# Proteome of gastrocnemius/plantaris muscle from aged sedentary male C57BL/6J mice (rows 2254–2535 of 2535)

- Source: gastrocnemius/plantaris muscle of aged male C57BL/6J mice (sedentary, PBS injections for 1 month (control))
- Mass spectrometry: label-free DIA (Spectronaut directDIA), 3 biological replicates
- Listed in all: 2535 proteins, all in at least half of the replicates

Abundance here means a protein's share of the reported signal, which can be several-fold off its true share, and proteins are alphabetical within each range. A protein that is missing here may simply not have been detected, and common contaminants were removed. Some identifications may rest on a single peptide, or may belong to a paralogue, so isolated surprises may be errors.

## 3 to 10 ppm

| symbol | protein |
| --- | --- |
| Abcf3 | ATP-binding cassette sub-family F member 3 |
| Abra | Actin-binding Rho-activating protein |
| Actr10 | Actin-related protein 10 |
| Adck1 | AarF domain-containing protein kinase 1 |
| Alg5 | Dolichyl-phosphate beta-glucosyltransferase |
| Alyref/Alyref2 | THO complex subunit 4 |
| Anp32b | Acidic leucine-rich nuclear phosphoprotein 32 family member B |
| Apoa2 | Apolipoprotein A-II |
| Arf5 | ADP-ribosylation factor 5 |
| Arhgdib | Rho GDP-dissociation inhibitor 2 |
| Arrb1 | Beta-arrestin-1 |
| Asb11 | Ankyrin repeat and SOCS box protein 11 |
| Atp6v1c1 | V-type proton ATPase subunit C 1 |
| Atp6v1d | V-type proton ATPase subunit D |
| Atxn2l | Ataxin-2-like protein |
| C9 | Complement component C9 |
| Camk1 | Calcium/calmodulin-dependent protein kinase type 1 |
| Ciapin1 | Anamorsin |
| Clasp1 | CLIP-associating protein 1 |
| Clpx | ATP-dependent clpX-like chaperone, mitochondrial |
| Ctnna1 | Catenin alpha-1 |
| Ctsa | Lysosomal protective protein |
| Cul4a | Cullin-4A |
| Cyfip1 | Cytoplasmic FMR1-interacting protein 1 |
| Dcps | m7GpppX diphosphatase |
| Dhx15 | ATP-dependent RNA helicase DHX15 |
| Dnajc10 | DnaJ homolog subfamily C member 10 |
| Dst | Dystonin |
| Echdc2 | Enoyl-CoA hydratase domain-containing protein 2, mitochondrial |
| Eif3m | Eukaryotic translation initiation factor 3 subunit M |
| Exoc4 | Exocyst complex component 4 |
| Fam120c | Constitutive coactivator of PPAR-gamma-like protein 2 |
| Fem1al/Fem1aa | Protein fem-1 homolog A-like |
| Filip1 | Filamin-A-interacting protein 1 |
| Fntb | Protein farnesyltransferase subunit beta |
| G6pc3 | Glucose-6-phosphatase 3 |
| Gcn1 | Stalled ribosome sensor GCN1 |
| Grsf1 | G-rich sequence factor 1 |
| H2bc14/H2bc9/H2bc18/… | Histone H2B type 1-M |
| Hbs1l | HBS1-like protein |
| Hmbs | Porphobilinogen deaminase |
| Hmgn2 | Non-histone chromosomal protein HMG-17 |
| Hnrnpa0 | Heterogeneous nuclear ribonucleoprotein A0 |
| Hnrnpf | Heterogeneous nuclear ribonucleoprotein F |
| Hnrnpll | Heterogeneous nuclear ribonucleoprotein L-like |
| Hsd17b7 | 3-keto-steroid reductase/17-beta-hydroxysteroid dehydrogenase 7 |
| Hspa12a | Heat shock 70 kDa protein 12A |
| Inhca | Inhibitor of carbonic anhydrase |
| Inpp1 | Inositol polyphosphate 1-phosphatase |
| Ipo4 | Importin-4 |
| Irf3 | Interferon regulatory factor 3 |
| Iscu | Iron-sulfur cluster assembly enzyme ISCU |
| Itga6 | Integrin alpha-6 |
| Jpt1 | Jupiter microtubule associated homolog 1 |
| Lmod2 | Leiomodin-2 |
| Lrrc30 | Leucine-rich repeat-containing protein 30 |
| Lsm6 | U6 snRNA-associated Sm-like protein LSm6 |
| Man2c1 | Alpha-mannosidase 2C1 |
| Mcat | Malonyl-CoA-acyl carrier protein transacylase, mitochondrial |
| Mmaa | Methylmalonic aciduria type A homolog, mitochondrial |
| Mrc1 | Macrophage mannose receptor 1 |
| Mrpl13 | Large ribosomal subunit protein uL13m |
| Mrpl40 | Large ribosomal subunit protein mL40 |
| Mrpl44 | Large ribosomal subunit protein mL44 |
| Mrps27 | Small ribosomal subunit protein mS27 |
| Mtfr1l | Mitochondrial fission regulator 1-like |
| Mup2 | Major urinary protein 2 |
| Nadk2 | NAD kinase 2, mitochondrial |
| Ndrg1 | Protein NDRG1 |
| Nes | Nestin |
| Nudt16l1 | Tudor-interacting repair regulator protein |
| Nudt19 | Acyl-coenzyme A diphosphatase NUDT19 |
| Odr4 | Protein odr-4 homolog |
| Pea15 | Astrocytic phosphoprotein PEA-15 |
| Phlda3 | Pleckstrin homology-like domain family A member 3 |
| Pnpla8 | Calcium-independent phospholipase A2-gamma |
| Pomgnt2 | Protein O-linked-mannose beta-1,4-N-acetylglucosaminyltransferase 2 |
| Popdc1 | Popeye domain-containing protein 1 |
| Ppox | Protoporphyrinogen oxidase |
| Ppp1r12a | Protein phosphatase 1 regulatory subunit 12A |
| Prrc1 | Protein PRRC1 |
| Ptbp1 | Polypyrimidine tract-binding protein 1 |
| Ptma | Prothymosin alpha |
| Ptpmt1 | Phosphatidylglycerophosphatase and protein-tyrosine phosphatase 1 |
| Pxmp2 | Peroxisomal membrane protein 2 |
| Rilpl1 | RILP-like protein 1 |
| Rnf185 | E3 ubiquitin-protein ligase RNF185 |
| S100a13 | Protein S100-A13 |
| Scfd1 | Sec1 family domain-containing protein 1 |
| Sec31a | Protein transport protein Sec31A |
| Sec63 | Translocation protein SEC63 homolog |
| Senp8 | Sentrin-specific protease 8 |
| Slc25a22 | Mitochondrial glutamate carrier 1 |
| Slc25a35 | Solute carrier family 25 member 35 |
| Slc25a51 | Mitochondrial nicotinamide adenine dinucleotide transporter SLC25A51 |
| Snrpa/Snrpb2 | U1 small nuclear ribonucleoprotein A |
| Sntb2 | Beta-2-syntrophin |
| Sra1 | Steroid receptor RNA activator 1 |
| Srpk3 | SRSF protein kinase 3 |
| Sult1a1 | Sulfotransferase 1A1 |
| Supv3l1 | ATP-dependent RNA helicase SUPV3L1, mitochondrial |
| Tatdn1 | Deoxyribonuclease TATDN1 |
| Tbl2 | Transducin beta-like protein 2 |
| Tbrg4 | FAST kinase domain-containing protein 4 |
| Timm29 | Mitochondrial import inner membrane translocase subunit Tim29 |
| Timmdc1 | Complex I assembly factor TIMMDC1, mitochondrial |
| Tmbim6 | Bax inhibitor 1 |
| Tmem30a | Cell cycle control protein 50A |
| Tpr | Nucleoprotein TPR |
| Trabd | TraB domain-containing protein |
| Trim16 | Tripartite motif-containing protein 16 |
| U2af1 | Splicing factor U2AF 35 kDa subunit |
| Ubap2 | Ubiquitin-associated protein 2 |
| Ube2f | NEDD8-conjugating enzyme UBE2F |
| Ube2o | (E3-independent) E2 ubiquitin-conjugating enzyme UBE2O |
| Ube4a | Ubiquitin conjugation factor E4 A |
| Ubxn4 | UBX domain-containing protein 4 |
| Uchl5 | Ubiquitin carboxyl-terminal hydrolase isozyme L5 |
| Uqcc5 | Ubiquinol-cytochrome c reductase complex assembly factor 5 |
| Usp19 | Ubiquitin carboxyl-terminal hydrolase 19 |
| Vps13c | Intermembrane lipid transfer protein VPS13C |
| Zer1 | Protein zer-1 homolog |
| Zng1 | Zinc-regulated GTPase metalloprotein activator 1 |

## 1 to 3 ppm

| gene | protein |
| --- | --- |
| Abcb1b/Abcb1a | ATP-dependent translocase ABCB1 |
| Abcc4 | ATP-binding cassette sub-family C member 4 |
| Acbd3 | Golgi resident protein GCP60 |
| Acly | ATP-citrate synthase |
| Agfg1 | Arf-GAP domain and FG repeat-containing protein 1 |
| Agps | Alkyldihydroxyacetonephosphate synthase, peroxisomal |
| Aifm2 | Ferroptosis suppressor protein 1 |
| Akap12 | A-kinase anchor protein 12 |
| Akt3 | RAC-gamma serine/threonine-protein kinase |
| Angel2 | Protein angel homolog 2 |
| Asb5 | Ankyrin repeat and SOCS box protein 5 |
| Aspscr1 | Tether containing UBX domain for GLUT4 |
| Babam2 | BRISC and BRCA1-A complex member 2 |
| Bax | Apoptosis regulator BAX |
| Cadm4 | Cell adhesion molecule 4 |
| Ccdc9 | Coiled-coil domain-containing protein 9 |
| Ccny | Cyclin-Y |
| Cdk5rap3 | CDK5 regulatory subunit-associated protein 3 |
| CEFIP | Cardiac-enriched FHL2-interacting protein |
| Chmp7 | Charged multivesicular body protein 7 |
| Chtop | Chromatin target of PRMT1 protein |
| Clasp2 | CLIP-associating protein 2 |
| Col3a1 | Collagen alpha-1(III) chain |
| Coro1c | Coronin-1C |
| Cox7b | Cytochrome c oxidase subunit 7B, mitochondrial |
| Cpe | Carboxypeptidase E |
| Creld1 | Protein disulfide isomerase Creld1 |
| Ctnnb1 | Catenin beta-1 |
| Ctnnd1 | Catenin delta-1 |
| Cyb5d2 | Neuferricin |
| Cyp2f2 | Cytochrome P450 2F2 |
| Dap3 | Small ribosomal subunit protein mS29 |
| Dhx36 | ATP-dependent DNA/RNA helicase DHX36 |
| Dnaaf5 | Dynein axonemal assembly factor 5 |
| Dnajc28 | DnaJ homolog subfamily C member 28 |
| Eef1e1 | Eukaryotic translation elongation factor 1 epsilon-1 |
| Emc7 | Endoplasmic reticulum membrane protein complex subunit 7 |
| Enah | Protein enabled homolog |
| Fbln2 | Fibulin-2 |
| Fundc1 | FUN14 domain-containing protein 1 |
| Gbp7 | Guanylate-binding protein 7 |
| Gclc | Glutamate--cysteine ligase catalytic subunit |
| Gna13 | Guanine nucleotide-binding protein subunit alpha-13 |
| Gnaq | Guanine nucleotide-binding protein G(q) subunit alpha |
| Gng12 | Guanine nucleotide-binding protein G(I)/G(S)/G(O) subunit gamma-12 |
| Gucy1b1 | Guanylate cyclase soluble subunit beta-1 |
| H2-Q10 | H-2 class I histocompatibility antigen, Q10 alpha chain |
| Heatr3 | HEAT repeat-containing protein 3 |
| Hprt1 | Hypoxanthine-guanine phosphoribosyltransferase |
| Htra1 | Serine protease HTRA1 |
| Ilf3 | Interleukin enhancer-binding factor 3 |
| Insr | Insulin receptor |
| Ints5 | Integrator complex subunit 5 |
| Itgb1bp2 | Integrin beta-1-binding protein 2 |
| Kank2 | KN motif and ankyrin repeat domain-containing protein 2 |
| Kcmf1 | E3 ubiquitin-protein ligase KCMF1 |
| Kdelr2 | ER lumen protein-retaining receptor 2 |
| Kdm4c | Lysine-specific demethylase 4C |
| Kif1c | Kinesin-like protein KIF1C |
| Klc1 | Kinesin light chain 1 |
| Lmf2 | Lipase maturation factor 2 |
| Lonp2 | Lon protease homolog 2, peroxisomal |
| Lrp1 | Prolow-density lipoprotein receptor-related protein 1 |
| Lrrfip1 | Leucine-rich repeat flightless-interacting protein 1 |
| Mars2 | Methionine--tRNA ligase, mitochondrial |
| Mboat7 | Membrane-bound acylglycerophosphatidylinositol O-acyltransferase MBOAT7 |
| Mettl13 | eEF1A lysine and N-terminal methyltransferase |
| Mrpl20 | Large ribosomal subunit protein bL20m |
| Mrps2 | Small ribosomal subunit protein uS2m |
| Mrps7 | Small ribosomal subunit protein uS7m |
| Mrps9 | Small ribosomal subunit protein uS9m |
| Msi2 | RNA-binding protein Musashi homolog 2 |
| Mydgf | Myeloid-derived growth factor |
| Myof | Myoferlin |
| Naa15 | N-alpha-acetyltransferase 15, NatA auxiliary subunit |
| Nub1 | NEDD8 ultimate buster 1 |
| Nup155 | Nuclear pore complex protein Nup155 |
| Osbpl11/Osbpl10 | Oxysterol-binding protein-related protein 11 |
| Otulin | Ubiquitin thioesterase otulin |
| Oxnad1 | Oxidoreductase NAD-binding domain-containing protein 1 |
| P01843 | Ig lambda-1 chain C region |
| Pigs | GPI-anchor transamidase component PIGS |
| Pitpnb | Phosphatidylinositol transfer protein beta isoform |
| Plpp1 | Phospholipid phosphatase 1 |
| Polr2h | DNA-directed RNA polymerases I, II, and III subunit RPABC3 |
| Psmg1 | Proteasome assembly chaperone 1 |
| Ptgis | Prostacyclin synthase |
| Qsox1 | Sulfhydryl oxidase 1 |
| Rcn3 | Reticulocalbin-3 |
| Rnf14 | E3 ubiquitin-protein ligase RNF14 |
| Rprd1b | Regulation of nuclear pre-mRNA domain-containing protein 1B |
| Sbf1 | Myotubularin-related protein 5 |
| Sbspon | Somatomedin-B and thrombospondin type-1 domain-containing protein |
| Selenoo | Protein adenylyltransferase SelO, mitochondrial |
| Selenow | Selenoprotein W |
| Serpina6 | Corticosteroid-binding globulin |
| Sf1 | Splicing factor 1 |
| Sf3b1 | Splicing factor 3B subunit 1 |
| Sh3glb2 | Endophilin-B2 |
| Sirt3 | NAD-dependent protein deacetylase sirtuin-3 |
| Skt | Sickle tail protein |
| Slc1a3 | Excitatory amino acid transporter 1 |
| Slc1a5 | Neutral amino acid transporter B(0) |
| Slc25a1 | Tricarboxylate transport protein, mitochondrial |
| Smox | Spermine oxidase |
| Smpdl3b | Acid sphingomyelinase-like phosphodiesterase 3b |
| Smyd3 | Histone-lysine N-methyltransferase SMYD3 |
| Snrnp200 | U5 small nuclear ribonucleoprotein 200 kDa helicase |
| Srp14 | Signal recognition particle 14 kDa protein |
| Stat3 | Signal transducer and activator of transcription 3 |
| Stau2 | Double-stranded RNA-binding protein Staufen homolog 2 |
| Tbcd | Tubulin-specific chaperone D |
| Tgfb2 | Transforming growth factor beta-2 proprotein |
| Tjp1 | Tight junction protein 1 |
| Tmem160 | Transmembrane protein 160 |
| Trmt112 | Multifunctional methyltransferase subunit TRM112-like protein |
| Tubb4a | Tubulin beta-4A chain |
| Txnip | Thioredoxin-interacting protein |
| Ube2z | Ubiquitin-conjugating enzyme E2 Z |
| Ubr3 | E3 ubiquitin-protein ligase UBR3 |
| Vps45 | Vacuolar protein sorting-associated protein 45 |
| Vwa1 | von Willebrand factor A domain-containing protein 1 |
| Vwf | von Willebrand factor |
| Wdr26 | WD repeat-containing protein 26 |
| Zfand6 | AN1-type zinc finger protein 6 |

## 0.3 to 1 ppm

| gene | description |
| --- | --- |
| Acin1 | Apoptotic chromatin condensation inducer in the nucleus |
| Akap8 | A-kinase anchor protein 8 |
| Atg9a | Autophagy-related protein 9A |
| Carns1 | Carnosine synthase 1 |
| Ccar1 | Cell division cycle and apoptosis regulator protein 1 |
| Ccdc127 | Coiled-coil domain-containing protein 127 |
| Cd34 | Hematopoietic progenitor cell antigen CD34 |
| Ckap5 | Cytoskeleton-associated protein 5 |
| Clint1 | Clathrin interactor 1 |
| Cobll1 | Cordon-bleu protein-like 1 |
| Cyld | Ubiquitin carboxyl-terminal hydrolase CYLD |
| Dym | Dymeclin |
| Eif4ebp2 | Eukaryotic translation initiation factor 4E-binding protein 2 |
| Exoc7 | Exocyst complex component 7 |
| Ganc | Neutral alpha-glucosidase C |
| Jagn1 | Protein jagunal homolog 1 |
| Ltf | Lactotransferrin |
| Mcm8 | DNA helicase MCM8 |
| Mcrip2 | MAPK regulated corepressor interacting protein 2 |
| Numa1 | Nuclear mitotic apparatus protein 1 |
| Nup214 | Nuclear pore complex protein Nup214 |
| Pi4k2a | Phosphatidylinositol 4-kinase type 2-alpha |
| Rasip1 | Ras-interacting protein 1 |
| Rptor | Regulatory-associated protein of mTOR |
| Sacs | Sacsin |
| Tbc1d22a | TBC1 domain family member 22A |
| Thrap3 | Thyroid hormone receptor-associated protein 3 |
| Tmem63b | Mechanosensitive cation channel TMEM63B |
| Tnpo2 | Transportin-2 |
| Uaca | Uveal autoantigen with coiled-coil domains and ankyrin repeats |
| Uba6 | Ubiquitin-like modifier-activating enzyme 6 |

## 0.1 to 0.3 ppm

| symbol | name |
| --- | --- |
| Csrp2 | Cysteine and glycine-rich protein 2 |
| Erc1 | ELKS/Rab6-interacting/CAST family member 1 |
| Tbc1d4 | TBC1 domain family member 4 |